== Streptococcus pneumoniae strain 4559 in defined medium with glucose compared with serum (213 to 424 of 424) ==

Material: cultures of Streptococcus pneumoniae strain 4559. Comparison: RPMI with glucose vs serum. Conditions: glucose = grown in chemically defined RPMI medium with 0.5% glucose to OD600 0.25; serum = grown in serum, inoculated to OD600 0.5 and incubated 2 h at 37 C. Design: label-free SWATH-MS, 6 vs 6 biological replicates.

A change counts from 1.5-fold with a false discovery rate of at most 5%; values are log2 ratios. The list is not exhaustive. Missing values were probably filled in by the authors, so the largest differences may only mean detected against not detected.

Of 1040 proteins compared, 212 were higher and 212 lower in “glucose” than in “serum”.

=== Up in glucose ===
- WP_000619143.1 (metal ABC transporter ATP-binding protein)  +1.1
- WP_000811482.1 (ABC transporter ATP-binding protein)  +1.1
- WP_000109217.1 (phosphate ABC transporter ATP-binding protein)  +1.1
- WP_000794778.1 (bifunctional hydroxymethylpyrimidine kinase/phosphomethylpyrimidine kinase)  +1.1
- dapH (2,3,4,5-tetrahydropyridine-2,6-dicarboxylate N-acetyltransferase)  +1.1
- WP_001222592.1 (LysR family transcriptional regulator)  +1.1
- WP_001813261.1 (phenylalanine--tRNA ligase subunit alpha)  +1.1
- WP_000219938.1 (DegV family protein)  +1.1
- WP_001085463.1 (recombinase RecA)  +1.1
- WP_000040907.1 (aminopeptidase P family protein)  +1.1
- WP_000532876.1 (YebC/PmpR family DNA-binding transcriptional regulator)  +1.1
- cinA (Putative competence-damage inducible protein)  +1.1
- WP_000595758.1 (hypothetical protein)  +1.1
- WP_127820890.1 (2-amino-4-hydroxy-6-hydroxymethyldihydropteridine diphosphokinase)  +1.0
- WP_000455537.1 (GNAT family N-acetyltransferase)  +1.0
- WP_000140849.1 (NADPH-dependent oxidoreductase)  +1.0
- WP_000359036.1 (F0F1 ATP synthase subunit delta)  +1.0
- WP_000094360.1 (F0F1 ATP synthase subunit beta)  +1.0
- WP_000818203.1 (peptide-methionine (R)-S-oxide reductase MsrB)  +1.0
- WP_000759902.1 (ABC transporter permease)  +1.0
- WP_000081011.1 (NAD(P)/FAD-dependent oxidoreductase)  +1.0
- WP_000963953.1 (SPFH domain-containing protein)  +1.0
- WP_000036043.1 (manganese-dependent inorganic pyrophosphatase)  +1.0
- WP_000958770.1 (ATP-binding cassette domain-containing protein)  +1.0
- WP_001036128.1 (BMP family ABC transporter substrate-binding protein)  +1.0
- WP_000090781.1 (30S ribosomal protein S13)  +1.0
- WP_001105899.1 (ribosome maturation factor RimM)  +1.0
- WP_000792154.1 (peptide ABC transporter substrate-binding protein)  +1.0
- WP_001013254.1 (tRNA pseudouridine(55) synthase TruB)  +1.0
- WP_001061591.1 (alkylphosphonate utilization protein)  +1.0
- argS (Arginine--tRNA ligase)  +1.0
- WP_000032273.1 (transcription termination/antitermination protein NusA)  +1.0
- WP_000852948.1 (ketoacyl-ACP synthase III)  +0.9
- SPCG_2061 (N-acetyldiaminopimelate deacetylase)  +0.9
- WP_000517379.1 (YtxH domain-containing protein)  +0.9
- WP_000382327.1 (single-stranded-DNA-specific exonuclease RecJ)  +0.9
- WP_000869675.1 (aspartate kinase)  +0.9
- WP_139665157.1 (helicase-exonuclease AddAB subunit AddA)  +0.9
- WP_000773226.1 (DUF177 domain-containing protein)  +0.9
- WP_000090347.1 (elongation factor G)  +0.9
- pepT (Peptidase T)  +0.9
- WP_000177175.1 (threonine synthase)  +0.9
- WP_001283896.1 (TrkA family potassium uptake protein)  +0.9
- WP_000664181.1 (capsular polysaccharide biosynthesis protein CpsC)  +0.9
- WP_001283813.1 (ribose-phosphate diphosphokinase)  +0.9
- WP_000638502.1 (2-C-methyl-D-erythritol 4-phosphate cytidylyltransferase)  +0.9
- WP_000440801.1 (30S ribosomal protein S17)  +0.9
- WP_000681292.1 (CYTH domain-containing protein)  +0.9
- thrS (Threonine--tRNA ligase)  +0.9
- WP_000856512.1 (diaminopimelate decarboxylase)  +0.8
- WP_000137358.1 (dihydroxy-acid dehydratase)  +0.8
- WP_000864059.1 (3-deoxy-7-phosphoheptulonate synthase)  +0.8
- WP_000889093.1 (arsenate reductase family protein)  +0.8
- dnaK (Chaperone protein DnaK)  +0.8
- WP_000339018.1 (bifunctional Cof-type HAD-IIB family hydrolase/peptidylprolyl isomerase)  +0.8
- WP_000283118.1 (nicotinate phosphoribosyltransferase)  +0.8
- WP_000357836.1 (Hsp33 family molecular chaperone HslO)  +0.8
- WP_000053385.1 (cell division protein SepF)  +0.8
- WP_000908156.1 (multidrug efflux ABC transporter subunit PatA)  +0.8
- WP_000157154.1 (lactoylglutathione lyase)  +0.8
- WP_000451369.1 (class 1b ribonucleoside-diphosphate reductase subunit beta)  +0.8
- WP_001274000.1 (30S ribosomal protein S20)  +0.8
- WP_001052244.1 (acetyl-CoA carboxylase biotin carboxyl carrier protein)  +0.8
- WP_001227083.1 (UDP-N-acetylglucosamine 1-carboxyvinyltransferase)  +0.8
- rpsB (Small ribosomal subunit protein uS2)  +0.8
- WP_000818760.1 (transcription elongation factor GreA)  +0.8
- WP_001043002.1 (arginine repressor)  +0.8
- WP_000725133.1 (hypothetical protein)  +0.8
- WP_000615006.1 (phosphorylase)  +0.8
- WP_000692438.1 (homoserine kinase)  +0.8
- WP_000411764.1 (acetolactate synthase large subunit)  +0.8
- WP_000389894.1 (glycosyltransferase)  +0.8
- WP_000085660.1 (methionine ABC transporter ATP-binding protein)  +0.7
- SP_1557 (DegV domain-containing protein SP_1557)  +0.7
- WP_000746338.1 (phosphate ABC transporter substrate-binding protein PstS)  +0.7
- WP_000775849.1 (histidine--tRNA ligase)  +0.7
- WP_000996644.1 (F0F1 ATP synthase subunit alpha)  +0.7
- WP_000067860.1 (transketolase)  +0.7
- WP_000523245.1 (class 1b ribonucleoside-diphosphate reductase subunit alpha)  +0.7
- WP_000587444.1 (bifunctional riboflavin kinase/FAD synthetase)  +0.7
- WP_000062219.1 (ABC transporter ATP-binding protein)  +0.7
- WP_001227307.1 (ABC transporter substrate-binding protein/permease)  +0.7
- WP_000435544.1 (oligoendopeptidase F)  +0.7
- WP_000334277.1 (glutamine--fructose-6-phosphate transaminase (isomerizing))  +0.7
- WP_001151785.1 (30S ribosomal protein S6)  +0.7
- WP_001068669.1 (50S ribosomal protein L19)  +0.7
- WP_000661009.1 (aminotransferase class I/II-fold pyridoxal phosphate-dependent enzyme)  +0.7
- tmk (Thymidylate kinase)  +0.7
- WP_000065990.1 (YlbF/YmcA family competence regulator)  +0.7
- macP (Penicillin-binding protein 2a activator MacP)  +0.6
- ftsZ (Cell division protein FtsZ)  +0.6
- WP_078145250.1 (Gfo/Idh/MocA family oxidoreductase)  +0.6
- WP_000404940.1 (ribonuclease Y)  +0.6
- WP_001162130.1 (flavodoxin)  +0.6
- rexB (ATP-dependent helicase/deoxyribonuclease subunit B)  +0.6
- WP_001294320.1 (mannose-6-phosphate isomerase, class I)  +0.6
- WP_000229754.1 (LLM class flavin-dependent oxidoreductase)  +0.6
- WP_000830881.1 (aspartate--tRNA ligase)  +0.6
- WP_000064815.1 (septation ring formation regulator EzrA)  +0.6
- WP_000301210.1 (F0F1 ATP synthase subunit gamma)  +0.6
- WP_000087873.1 (30S ribosomal protein S7)  +0.6
- WP_001019003.1 (fructose-bisphosphate aldolase)  +0.6
- WP_001844277.1 (DUF969 domain-containing protein)  +0.6
- WP_000864220.1 (50S ribosomal protein L9)  +0.6
- WP_001287278.1 (50S ribosomal protein L10)  +0.6
- WP_000631538.1 (methionyl aminopeptidase)  +0.6

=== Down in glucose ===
- WP_000866698.1 (response regulator transcription factor)  -1.4
- WP_050085707.1 (carboxylating nicotinate-nucleotide diphosphorylase)  -1.4
- WP_001216910.1 (galactose-6-phosphate isomerase subunit LacB)  -1.4
- WP_000603780.1 (transketolase, partial)  -1.4
- WP_000191784.1 (V-type ATP synthase subunit A)  -1.4
- WP_000212522.1 (LacI family DNA-binding transcriptional regulator)  -1.4
- WP_000258130.1 (transcription-repair coupling factor)  -1.4
- WP_000151313.1 (nicotinate-nucleotide adenylyltransferase)  -1.4
- WP_000171227.1 (alpha,alpha-phosphotrehalase)  -1.3
- WP_000030213.1 (alkaline shock response membrane anchor protein AmaP)  -1.3
- WP_000778714.1 (UDP-N-acetylmuramoyl-tripeptide--D-alanyl-D-alanine ligase)  -1.3
- WP_000251325.1 (beta-N-acetylhexosaminidase)  -1.3
- WP_000575207.1 (ABC transporter ATP-binding protein)  -1.3
- WP_012386762.1 (PTS sugar transporter subunit IIA)  -1.3
- WP_001126409.1 (carbamoyl-phosphate synthase large subunit)  -1.3
- WP_001269466.1 (aldo/keto reductase family oxidoreductase)  -1.3
- WP_000229096.1 (DEAD/DEAH box helicase)  -1.3
- WP_001282958.1 (tRNA 2-thiouridine(34) synthase MnmA)  -1.3
- WP_045605469.1 (bifunctional folylpolyglutamate synthase/dihydrofolate synthase)  -1.3
- WP_000022715.1 (PTS mannose/fructose/sorbose transporter subunit IIC)  -1.3
- WP_001002347.1 (hypothetical protein)  -1.2
- WP_000701427.1 (PTS fructose transporter subunit IIC)  -1.2
- WP_000429299.1 (ribose-5-phosphate isomerase RpiA)  -1.2
- WP_001162941.1 (dihydrolipoyl dehydrogenase)  -1.2
- WP_000599107.1 (ribosome-associated translation inhibitor RaiA)  -1.2
- WP_001231234.1 (glycosyl hydrolase 25 family protein)  -1.2
- WP_000338733.1 (PTS galactitol transporter subunit IIC)  -1.2
- WP_000124836.1 (50S ribosomal protein L20)  -1.2
- WP_001240806.1 (ATP-binding cassette domain-containing protein)  -1.2
- WP_000521411.1 (phosphoglucosamine mutase)  -1.2
- WP_001813535.1 (Holliday junction branch migration DNA helicase RuvB)  -1.2
- WP_000639662.1 (cysteine desulfurase)  -1.2
- WP_000064115.1 (Asp23/Gls24 family envelope stress response protein)  -1.2
- WP_000363054.1 (methylenetetrahydrofolate--tRNA-(uracil(54)-C(5))-methyltransferase (FADH(2)-oxidizing) TrmFO)  -1.2
- WP_001063387.1 (ATP-dependent Clp protease ATP-binding subunit)  -1.2
- WP_000047000.1 (galactokinase)  -1.2
- WP_000170191.1 (insulinase family protein)  -1.1
- WP_001227738.1 (DUF1002 domain-containing protein)  -1.1
- WP_000079148.1 (universal stress protein)  -1.1
- WP_000201300.1 (ribosome biogenesis GTPase YlqF)  -1.1
- WP_000974746.1 (superoxide dismutase)  -1.1
- WP_001812010.1 (uracil phosphoribosyltransferase)  -1.1
- WP_000022084.1 (purine-nucleoside phosphorylase)  -1.1
- WP_000673689.1 (NAD(P)H-dependent oxidoreductase)  -1.1
- WP_000119707.1 (DUF1912 family protein)  -1.1
- galT (Galactose-1-phosphate uridylyltransferase)  -1.1
- WP_000640782.1 (1-phosphofructokinase)  -1.0
- WP_000164301.1 (ROK family protein)  -1.0
- WP_000029272.1 (galactose-6-phosphate isomerase subunit LacA)  -1.0
- WP_000738371.1 (extracellular solute-binding protein)  -1.0
- WP_000895736.1 (zinc metalloprotease HtpX)  -1.0
- WP_000206761.1 (carboxymuconolactone decarboxylase family protein)  -1.0
- WP_001203672.1 (transcriptional repressor NrdR)  -1.0
- WP_001107758.1 (SDR family NAD(P)-dependent oxidoreductase)  -1.0
- WP_000153039.1 (Cof-type HAD-IIB family hydrolase)  -1.0
- WP_001287234.1 (class I SAM-dependent methyltransferase)  -1.0
- WP_001808667.1 (sugar ABC transporter permease)  -1.0
- accA (Acetyl-coenzyme A carboxylase carboxyl transferase subunit alpha)  -1.0
- trmD (tRNA (guanine-N(1)-)-methyltransferase)  -0.9
- WP_000950139.1 (glycogen/starch/alpha-glucan family phosphorylase)  -0.9
- WP_000422599.1 (YihA family ribosome biogenesis GTP-binding protein)  -0.9
- deoC (Deoxyribose-phosphate aldolase)  -0.9
- WP_139665152.1 (peptidase S74)  -0.9
- WP_000724960.1 (amino acid ABC transporter substrate-binding protein)  -0.9
- WP_000969454.1 (agmatine deiminase)  -0.9
- WP_000986393.1 (transketolase family protein, partial)  -0.9
- dapB (4-hydroxy-tetrahydrodipicolinate reductase)  -0.9
- WP_050111528.1 (dihydrofolate reductase)  -0.9
- WP_000520642.1 (response regulator transcription factor)  -0.9
- WP_000526245.1 (hypothetical protein)  -0.9
- WP_001123793.1 (bifunctional (p)ppGpp synthetase/guanosine-3',5'-bis(diphosphate) 3'-pyrophosphohydrolase)  -0.9
- WP_000220953.1 (tRNA uridine-5-carboxymethylaminomethyl(34) synthesis enzyme MnmG)  -0.9
- WP_000833735.1 (zinc-binding dehydrogenase)  -0.9
- WP_000917600.1 (DeoR/GlpR transcriptional regulator)  -0.8
- WP_000021543.1 (methionine--tRNA ligase)  -0.8
- WP_000171676.1 (GTP pyrophosphokinase family protein)  -0.8
- WP_000448724.1 (alpha-ketoacid dehydrogenase subunit beta)  -0.8
- WP_000990607.1 (catabolite control protein A)  -0.8
- WP_000360333.1 (MurR/RpiR family transcriptional regulator)  -0.8
- WP_000992855.1 (DNA helicase PcrA)  -0.8
- WP_000815629.1 (magnesium transporter CorA family protein)  -0.8
- WP_000609886.1 (ribitol-5-phosphate dehydrogenase)  -0.8
- WP_000777760.1 (hypothetical protein)  -0.8
- WP_000158637.1 (thymidylate synthase)  -0.8
- WP_001217828.1 (glycerol dehydrogenase)  -0.8
- WP_000119153.1 (GntR family transcriptional regulator)  -0.8
- WP_001866417.1 (DNA repair protein RecN)  -0.8
- WP_000689596.1 (S1 RNA-binding domain-containing protein)  -0.8
- WP_000061641.1  -0.8
- WP_000808436.1 (hypothetical protein)  -0.7
- WP_001041150.1 (DUF1642 domain-containing protein)  -0.7
- WP_074017583.1 (tRNA dihydrouridine synthase DusB)  -0.7
- WP_001202947.1 (pyrimidine-nucleoside phosphorylase)  -0.7
- ligA (DNA ligase)  -0.7
- WP_000032220.1 (valine--tRNA ligase)  -0.7
- WP_000033830.1 (CBS domain-containing protein)  -0.7
- WP_000873985.1 (lipoate--protein ligase)  -0.7
- WP_001218707.1 (redox-regulated ATPase YchF)  -0.7
- WP_000170936.1 (orotate phosphoribosyltransferase)  -0.7
- WP_001218480.1 (SUF system NifU family Fe-S cluster assembly protein)  -0.7
- WP_000660615.1 (chromosomal replication initiator protein DnaA)  -0.7
- WP_001808536.1 (DNA translocase FtsK)  -0.7
- WP_001285232.1 (tRNA guanosine(34) transglycosylase Tgt)  -0.7
- WP_000054195.1 (ABC transporter ATP-binding protein)  -0.7
- WP_139665161.1 (YSIRK-type signal peptide-containing protein)  -0.7
- pgi (Glucose-6-phosphate isomerase)  -0.6